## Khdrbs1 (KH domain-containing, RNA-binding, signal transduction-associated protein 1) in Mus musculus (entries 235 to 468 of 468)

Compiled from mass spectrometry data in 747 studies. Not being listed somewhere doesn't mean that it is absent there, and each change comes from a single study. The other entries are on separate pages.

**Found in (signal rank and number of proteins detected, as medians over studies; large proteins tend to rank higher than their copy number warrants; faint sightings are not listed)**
dentate gyrus	#1200 of 3800 (2 studies, 1100 to 1200)
cecal submucosal edema	#860 of 2100 (1 study)
cecum	#1200 of 4200 (1 study)
hypothalamus	#1100 of 3600 (8 studies, middle half 930 to 1200)
sciatic nerve	#1400 of 5500 (6 studies, 1100 to 2100)
lung tumor-derived cells	#810 of 1800 (1 study)
liver-recruited macrophages	#1300 of 4600 (1 study)
diaphragm	#1500 of 6100 (1 study)
prostate	#1100 of 3100 (2 studies)
aorta	#1300 of 4200 (2 studies, 1200 to 1300)
lens	#1100 of 3100 (2 studies)
preosteoclasts	#1500 of 5600 (1 study)
intestinal crypts	#1200 of 3800 (2 studies, 800 to 1600)
gastric epithelial cells	#1300 of 4400 (1 study)
MPC3 cells	#1000 of 2500 (1 study)
mixed forebrain culture	#1100 of 3300 (1 study)
kidney	#1400 of 5100 (25 studies, middle half 1200 to 1700)
right ventricle	#1400 of 4900 (3 studies, 1200 to 1900)
8-cell embryo	#1200 of 3900 (2 studies, 910 to 1600)
synovial fluid cells	#1100 of 3100 (1 study)
cochlea	#770 of 1500 (1 study)
heart left ventricle	#1400 of 4600 (4 studies, 840 to 1700)
suprachiasmatic nucleus	#780 of 1500 (1 study)
3T3-L1 adipocytes	#1100 of 3000 (1 study)
hippocampus	#1300 of 4300 (41 studies, middle half 900 to 1600)
tibialis anterior muscle	#1100 of 3000 (1 study)
brown adipose tissue	#1600 of 5600 (6 studies, 160 to 2300)
LLC cells	#1500 of 5500 (1 study)
kidney (Mus musculus with Mouse kidney parvovirus)	#960 of 2100 (1 study)
bone marrow-derived macrophages (Mus musculus with Mycobacterium avium)	#980 of 2100 (1 study)
left ventricle	#1500 of 4700 (6 studies, 1200 to 2100)
astrocytes	#1800 of 6800 (2 studies, 460 to 3100)
epididymal white adipose tissue	#1600 of 5500 (4 studies, 910 to 3200)
trachea	#770 of 1300 (1 study)
B cells	#1800 of 6800 (2 studies, 980 to 2600)
prefrontal cortex	#1700 of 5600 (4 studies, 1200 to 3000)
liver	#1600 of 5100 (71 studies, middle half 1400 to 2000)
lung neutrophils	#1400 of 4000 (2 studies, 1100 to 1700)
visceral adipose tissue	#1800 of 6300 (2 studies, 1700 to 1900)
subcutaneous white adipose tissue	#1800 of 6100 (3 studies, 1000 to 2000)
cortex	#1300 of 3400 (4 studies, 780 to 2600)
spleen T cells	#1300 of 3300 (1 study)
cardiomyocytes	#1800 of 5800 (2 studies, 1600 to 2000)
pulmonary artery smooth muscle cells	#1100 of 2200 (1 study)
corpus callosum	#1700 of 5100 (2 studies, 1300 to 2100)
blood myeloid cells	#1800 of 6000 (1 study)
ML-1 cells	#2000 of 7000 (1 study)
skeletal muscle	#1500 of 3800 (7 studies, 530 to 3000)
kidney cortex	#1000 of 1800 (1 study)
flexor digitorum brevis muscle	#1000 of 1700 (1 study)
heart	#1600 of 4100 (27 studies, middle half 1200 to 2000)
thoracic aorta	#2200 of 7900 (1 study)
B16 cells	#1800 of 5600 (1 study)
pancreatic cancer organoids	#1800 of 5100 (1 study)
nucleus accumbens	#1800 of 5400 (1 study)
subcutaneous adipose tissue	#2000 of 6200 (2 studies, 1800 to 2200)
colonic mucus	#990 of 1500 (1 study)
spinal cord	#1500 of 3300 (5 studies, 550 to 1800)
colon crypt stem cells	#1000 of 1600 (1 study)
TtT/GF cells	#1200 of 2000 (1 study)
colon absorptive progenitor cells	#1100 of 1600 (1 study)
late 2-cell embryo	#2000 of 5200 (2 studies, 1600 to 2400)
kidney abscess (Mus musculus with Staphylococcus aureus)	#1300 of 2100 (1 study)
muscle satellite cells	#1500 of 2700 (1 study)
gastrocnemius muscle	#1800 of 3800 (4 studies, 1600 to 1900)
thalamus	#2800 of 8800 (1 study)
cultured hippocampal neurons	#2000 of 4400 (1 study)
quadriceps muscle	#2000 of 4200 (2 studies, 1800 to 2200)
Purkinje cells	#1600 of 2600 (1 study)
soleus muscle	#2200 of 4900 (4 studies, 1400 to 2700)
superior mesenteric artery	#1600 of 2400 (1 study)
peripheral nerve	#1800 of 2900 (1 study)
late 1-cell embryo	#2600 of 5200 (2 studies, 2300 to 2800)
bone marrow inflammatory monocytes	#2900 of 6700 (1 study)
MII oocytes	#2600 of 5200 (2 studies, 2600 to 2700)
nucleus pulposus	#2400 of 4300 (1 study)
heart infarct border zone	#2000 of 2900 (1 study)
hippocampal graft (Homo sapiens with Mus musculus)	#3600 of 7600 (1 study)
sperm	#2900 of 4600 (2 studies, 2600 to 3100)
mini-oocytes	#3500 of 6000 (1 study)

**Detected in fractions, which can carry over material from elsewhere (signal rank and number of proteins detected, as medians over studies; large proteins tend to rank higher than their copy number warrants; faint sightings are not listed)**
pluripotent stem cells, chromatin	#39 of 5600 (1 study)
brain, pericentric heterochromatin	#34 of 2800 (1 study)
pachytene/diplotene/diakinesis spermatocytes, chromatin	#35 of 2000 (1 study)
brain microvessels, microvascular fragments	#76 of 9100 (1 study)
brain, nucleus	#72 of 3100 (1 study)
liver, pericentric heterochromatin	#68 of 2100 (1 study)
liver, nucleus	#96 of 2800 (1 study)
leptotene/zygotene spermatocytes, chromatin	#91 of 1700 (1 study)
embryonic fibroblasts, chromatin gradient fraction 3	#100 of 990 (1 study)
mesothelial cells, membranes	#270 of 6000 (1 study)
iKras PDAC cells, RNA-bound proteins (OOPS interface)	#160 of 2200 (1 study)
forebrain excitatory neurons, nucleus	#160 of 2100 (1 study)
Neuro-2a cells, insoluble fraction	#100 of 800 (1 study)
kidney, nuclear extract	#330 of 7200 (1 study)
embryonic stem cells, chromatin	#240 of 3400 (6 studies, 35 to 580)
embryonic fibroblasts, chromatin gradient fraction 2	#180 of 1900 (1 study)
embryonic stem cells, nucleus	#270 of 4200 (3 studies, 160 to 660)
embryonic stem cells, nuclear extract	#280 of 3200 (2 studies, 240 to 310)
RAW264.7 cells, phagosomes	#270 of 2800 (1 study)
lung, nuclear extract	#460 of 7400 (1 study)
liver, nuclear extract	#450 of 6500 (1 study)
early differentiated embryonic stem cells, chromatin	#360 of 4200 (1 study)
bone marrow, membranes	#530 of 8500 (1 study)
epiblast stem cells, chromatin	#360 of 4000 (1 study)
induced regulatory T cells, cell surface	#290 of 2400 (1 study)
C2C12 cells, nucleus	#460 of 5800 (1 study)
embryonic fibroblasts, chromatin gradient fraction 4	#280 of 1900 (1 study)
retina outer nuclear layer, outer nuclear layer	#370 of 3200 (1 study)
hepatic stellate cells, membranes	#440 of 3900 (1 study)
bone marrow-derived dendritic cells, phagosomes	#340 of 2300 (1 study)
retina, membranes	#480 of 4200 (1 study)
small intestinal epithelial cells, membranes	#600 of 6400 (1 study)
GT1-7 cells, mitochondria	#440 of 3400 (1 study)
embryonic stem cells, mitotic chromosomes	#430 of 3100 (1 study)
bone marrow-derived macrophages, phagosomes	#360 of 2100 (1 study)
cortical neuron soma, soma	#600 of 5800 (1 study)
J774 macrophages, light membranes	#450 of 3100 (1 study)
C2C12 cells, cytoplasm	#690 of 6900 (1 study)
stem cells, chromatin	#560 of 4300 (1 study)
prostate dorsolateral lobe, extracellular matrix	#340 of 1200 (1 study)
GT1-7 cells, light organelle pellet	#610 of 3500 (1 study)
MC38 cells, culture medium	#440 of 1800 (1 study)
dental epithelium, nucleus	#480 of 2000 (1 study)
liver, extracellular matrix	#580 of 2800 (1 study)
SCLC cells, extracellular vesicles	#560 of 2300 (1 study)
bone marrow neutrophils, neutrophil extracellular traps	#810 of 4600 (1 study)
hepatic stellate cells, cytosol	#670 of 3100 (1 study)
iKras PDAC cells, OOPS organic phase	#620 of 2600 (1 study)
pancreas, soluble fraction	#820 of 4000 (1 study)
bone marrow neutrophils, neutrophil extracellular traps (Mus musculus with SFTS virus)	#860 of 4200 (1 study)
T-cell blasts, exosomes	#750 of 3100 (1 study)
cancer-associated fibroblasts, culture medium	#800 of 3400 (1 study)
cortical cultures, culture medium (Mus musculus with Human alphaherpesvirus 1)	#700 of 2600 (1 study)
retina photoreceptor segments, photoreceptor segments	#760 of 3000 (1 study)
cortical cultures, culture medium	#690 of 2500 (1 study)
E0771 LM2 cells, plasma membrane	#850 of 3300 (1 study)
liver, post-nuclear supernatant	#920 of 3800 (1 study)
T-cell blasts, T-cell immunological synaptosomes	#870 of 3300 (1 study)
inferior colliculus, synaptosome-enriched P2 fraction	#1100 of 4700 (1 study)
frontal cortex, synaptosomes	#850 of 3000 (1 study)
MH-S cells, extracellular vesicles	#1000 of 4300 (1 study)
small intestinal epithelial cells, cytosol	#1200 of 4900 (1 study)
spinal cord, insoluble fraction	#1100 of 3800 (1 study)
bone marrow, cytoplasm	#1600 of 7300 (1 study)
heart left ventricle, soluble fraction	#1400 of 5500 (1 study)
brown adipose tissue, mitochondria	#1300 of 4300 (1 study)
cerebral cortex, synaptoneurosomes	#2500 of 8600 (1 study)

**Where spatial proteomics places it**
nucleus	liver, RAW264.7 cells
nucleus, non-chromatin	E14TG2a cells

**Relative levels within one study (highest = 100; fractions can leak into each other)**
spleen 100, lung 90, thymus 74
blastocyst 100, 8-cell embryo 51, morula 48, 4-cell embryo 28, down to MII oocytes 10
brain pericentric heterochromatin 100, liver pericentric heterochromatin 55, brain nucleus 49, liver nucleus 35
microglia 100, cultured microglia 43, BV-2 cells 30
cerebellum 100, hippocampus 52, cerebral cortex 50
brain 100, kidney 59, liver 44
bone marrow 100, spleen 85, brain 75, large intestine 53, down to skeletal muscle 16
paw skin 100, dorsal root ganglion 53, dorsal spinal cord 44, sciatic nerve 37
fractions of neural stem cells: nucleus 100, whole 17, cytosol 9
olfactory bulb 100, cerebellum 78, tectum 57, frontal cortex 56, down to septum 46
fractions of 4T1 cells: small extracellular vesicles 100, large extracellular vesicles 95, 2800 g pellet 54, blebbisomes 48, down to motile vesicles 16

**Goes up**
8-cell embryo vs 4-cell embryo, in mouse oocytes and preimplantation embryos: 1.8-fold (n=3)
trametinib plus nintedanib (3 days) vs untreated, in secreted proteins in concentrated culture supernatant of mouse 9091 pancreatic cancer cells: 2.8-fold (n=3)
trametinib plus nintedanib (7 days) vs untreated, in secreted proteins in concentrated culture supernatant of mouse 9091 pancreatic cancer cells: 4.3-fold (n=3)
LPS and IL-4 (24 h) vs naive, in CD19+ B cells sorted from lymph nodes of adult C57BL/6 mice: 1.5-fold (n=3)
anti-CD40 (40 h) vs naive, in B cells purified from lymph nodes of adult C57BL/6 mice: 1.7-fold (n=3)
anti-CD40 + IL-4 (40 h) vs naive, in B cells purified from lymph nodes of adult C57BL/6 mice: 1.5-fold (n=3)
anti-IgM (40 h) vs naive, in B cells purified from lymph nodes of adult C57BL/6 mice: 1.6-fold (n=3)
anti-IgM + anti-CD40 (40 h) vs naive, in B cells purified from lymph nodes of adult C57BL/6 mice: 1.5-fold (n=3)
blastocyst vs full-grown oocyte, in blastocysts from C57BL/6J female x PWK/PhJ male mice, cultured in vitro from 8-cell embryos vs full-grown oocytes of C57BL/6J female mice: quantified only in Blastocyst (n=2)
DSS colitis day 10 vs healthy, in decellularized extracellular matrix of colon from mice: 1.8-fold (n=5)
8 weeks high-fat diet vs 8 weeks regular chow, in epididymal visceral white adipose tissue of mice: 2.5-fold (n=5)
4 weeks high-fat diet then 4 weeks chow vs 8 weeks regular chow, in epididymal visceral white adipose tissue of mice: 2.5-fold (n=5)
72 h vs 0 h, in mouse embryonic stem cell-derived gastruloids: 1.8-fold (n=3)
96 h vs 0 h, in mouse embryonic stem cell-derived gastruloids: 1.7-fold (n=3)
unilateral ureteral obstruction vs sham operation, in kidney of adult mice: 2.3-fold (n=5)
late 2-cell embryo vs late 1-cell embryo, in mouse oocytes and preimplantation embryos: 1.6-fold (n=3)
K6W-Ub transgenic vs wild type, at postnatal day 1, in whole lenses of postnatal day 1 C57BL/6J mice: 1.3-fold (n=3)
CCl4 vs olive oil control, in liver of male C57BL/6 mice: 1.4-fold (n=3)
24 h 2D culture of primary hepatocytes vs whole liver, in primary hepatocytes isolated from liver of adult male C57BL/6NTac mice and 2D-cultured vs liver of adult male C57BL/6NTac mice: 2.4-fold (n=8)
Pkp2 conditional knockout vs control, in right ventricle of mice: 1.6-fold (n=5)
early pachytene vs zygotene spermatocytes, in sorted male germ cells from mouse testis: 1.9-fold (n=3)
smooth muscle-specific LRP1 knockout vs wild type, in superior mesenteric artery of 14-week-old mice: 1.7-fold (n=4)

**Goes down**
Compound 27 Elovl1 inhibitor (5 days) vs vehicle, in cytoplasmic fraction of bone marrow cells from INR leukemic mice co-cultured with bone marrow endothelial cells: 2.3-fold (n=3)
4 weeks vs 1 week of age, in brain of C57BL/6J mice: 1.8-fold (n=9)
insulin (10 nM, 6 h) vs untreated, in conditioned serum-free medium of differentiated C2C12 myotubes: 1.6-fold (n=5)
differentiated enterocyte-like state (Wnt inhibition with IWP-2) vs crypt-like state (Wnt stimulation with CHIR99021), in mini-gut organoids grown from mouse Lgr5+ intestinal stem cells in Matrigel: 1.6-fold (n=3)
differentiated (Wnt inhibition, IWP-2) vs crypt-like (Wnt stimulation, CHIR99021), in mini-gut organoids grown in Matrigel from mouse Lgr5+ intestinal stem cells: 1.6-fold (n=3)
4 weeks vs 1 week of age, in kidney of C57BL/6J mice: 2-fold (n=10)
postnatal day 1 vs embryonic day 15.5, wild type, in whole lenses of postnatal day 1 C57BL/6J mice vs whole lenses of embryonic day 15.5 C57BL/6J mice: 1.6-fold (n=3)
postnatal day 5 vs day 2, in oocytes isolated from mouse ovaries: 2.2-fold (n=6)
postnatal day 10 vs day 5, in oocytes isolated from mouse ovaries: 1.6-fold (n=6)
postnatal day 15 vs day 10, in oocytes isolated from mouse ovaries: 3.7-fold (n=6)
postnatal day 21 vs day 15, in oocytes isolated from mouse ovaries: 2-fold (n=6)
beta-cell Atg7 knockout vs littermate control, in islets of Langerhans from young adult mice: 1.3-fold (n=3)
DMXAA (4 h) vs DMSO, in serum-free conditioned medium of mouse RAW264.7 macrophage cells: 1.8-fold (n=3)
zygotene vs leptotene spermatocytes, in sorted male germ cells from mouse testis: 1.7-fold (n=3)

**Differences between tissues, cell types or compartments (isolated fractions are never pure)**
MoVes vs small EVs, in extracellular vesicles from mouse 4T1 breast cancer cells: 5.6-fold lower (n=3)
MoVes vs large EVs, in extracellular vesicles from mouse 4T1 breast cancer cells: 6.8-fold lower (n=3)
brain capillary fraction vs whole brain lysate, in Mus musculus: 3.1-fold higher (n=4)
GFP-positive interneurons vs GFP-negative cells, both from sham mice, in Mus musculus: 2.7-fold lower (n=6)
GFP-positive interneurons vs GFP-negative cells, both sham, in Mus musculus: 1.8-fold lower (n=6)
dentate gyrus granule cells vs CA pyramidal cells, in Mus musculus: 3.4-fold higher (n=2)
nuclear extract vs cytosolic fraction, in fractions of E14 mouse embryonic stem cells: 9.8-fold higher (n=2)
villi vs crypts, both pair-fed, in Mus musculus: 2-fold lower (n=7)
kidney vs brain, in Mus musculus: 1.5-fold lower (n=2)
kidney vs brain, in Mus musculus: 1.7-fold lower (n=2)
liver vs brain, in Mus musculus: 1.8-fold lower (n=2)
liver vs brain, in Mus musculus: 2.3-fold lower (n=2)
nucleus vs whole cell input, in mouse neural stem cells: 5.8-fold higher (n=4)
nucleus vs cytosol, in mouse neural stem cells: 11-fold higher (n=4)
sorted mast cells vs total peritoneal exudate cells, in Mus musculus: 1.6-fold lower (n=6)
outer nuclear layer vs photoreceptor segments, in control mice, in Mus musculus: 2.4-fold higher (n=6)
exosomes vs parental cell lysate, in Mus musculus T-cell blasts: 1.7-fold higher (n=3)

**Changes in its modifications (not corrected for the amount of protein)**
S18 phosphorylation (Q60749): pilocarpine-induced status epilepticus vs mock treatment, both 4 h after, diazepam given to both, in hippocampus of adult male C57BL/6N mice: 1.8-fold lower (n=4)
S29 phosphorylation (Q60749): JAK2 V617F vs wild-type JAK2, both untreated, in mouse Ba/F3 pro-B cells expressing JAK2: 2.2-fold lower (n=4)
S35 phosphorylation (Q60749): day 3 vs day 1 after plating, wild-type Erk1, in mouse NIH3T3 cell clones stably expressing human Erk1: 2.5-fold lower (n=3)
S35 phosphorylation (Q60749): day 3 vs day 1 after plating, Erk1 R84H, in mouse NIH3T3 cell clones stably expressing human Erk1: 8.4-fold lower (n=3)
S38 phosphorylation (Q60749): Ybx1 shRNA knockdown vs non-targeting shRNA, in mouse Ba/F3 pro-B cells expressing JAK2 V617F: 1.9-fold higher (n=4)
S38 phosphorylation (Q60749): day 3 vs day 1 after plating, Erk1 R84S, in mouse NIH3T3 cell clones stably expressing human Erk1: 2.9-fold lower (n=3)
S58 phosphorylation (Q60749): insulin (100 nM, 10 min) vs no insulin, in control cells, in mouse 3T3-L1 adipocytes differentiated in culture: 1.8-fold lower (n=6)
S58 phosphorylation (Q60749): insulin (100 nM, 10 min) vs no insulin, in dexamethasone-treated cells, in mouse 3T3-L1 adipocytes differentiated in culture: 1.8-fold lower (n=4)
S58 phosphorylation (Q60749): insulin (100 nM, 10 min) vs no insulin, in TNF-treated cells, in mouse 3T3-L1 adipocytes differentiated in culture: 2-fold lower (n=4)
S58 phosphorylation (Q60749): insulin (100 nM, 10 min) vs no insulin, in MPQ-treated cells, in mouse 3T3-L1 adipocytes differentiated in culture: 1.8-fold lower (n=4); this study has 2 more such comparisons
S70 phosphorylation (Q60749): insulin (100 nM, 10 min) vs no insulin, in control cells, in mouse 3T3-L1 adipocytes differentiated in culture: 9.8-fold higher (n=6)
S70 phosphorylation (Q60749): insulin (100 nM, 10 min) vs no insulin, in chronic insulin-treated cells, in mouse 3T3-L1 adipocytes differentiated in culture: 27-fold higher (n=4)
S70 phosphorylation (Q60749): insulin (100 nM, 10 min) vs no insulin, in dexamethasone-treated cells, in mouse 3T3-L1 adipocytes differentiated in culture: 13-fold higher (n=4)
S70 phosphorylation (Q60749): insulin (100 nM, 10 min) vs no insulin, in MPQ-treated cells, in mouse 3T3-L1 adipocytes differentiated in culture: 19-fold higher (n=4)
T33 phosphorylation (Q60749): Ybx1 shRNA knockdown vs non-targeting shRNA, in mouse Ba/F3 pro-B cells expressing JAK2 V617F: 2-fold higher (n=4)
T33 phosphorylation (Q60749): day 3 vs day 1 after plating, wild-type Erk1, in mouse NIH3T3 cell clones stably expressing human Erk1: 3.8-fold lower (n=3)
T33 phosphorylation (Q60749): BVD-523 vs no inhibitor, Erk1 R84S, day 3, in mouse NIH3T3 cell clones stably expressing human Erk1: 3.7-fold lower (n=3)
T61 phosphorylation (Q60749): insulin (100 nM, 10 min) vs no insulin, in control cells, in mouse 3T3-L1 adipocytes differentiated in culture: 27-fold higher (n=6)
T61 phosphorylation (Q60749): insulin (100 nM, 10 min) vs no insulin, in dexamethasone-treated cells, in mouse 3T3-L1 adipocytes differentiated in culture: 23-fold higher (n=4)
T61 phosphorylation (Q60749): insulin (100 nM, 10 min) vs no insulin, in MPQ-treated cells, in mouse 3T3-L1 adipocytes differentiated in culture: 57-fold higher (n=4)
Y440 phosphotyrosine (Q60749): Fgfr2 lacking exon 18 vs full-length Fgfr2, in mouse NMuMG mammary epithelial cells stably expressing the indicated construct: 1.8-fold lower (n=3)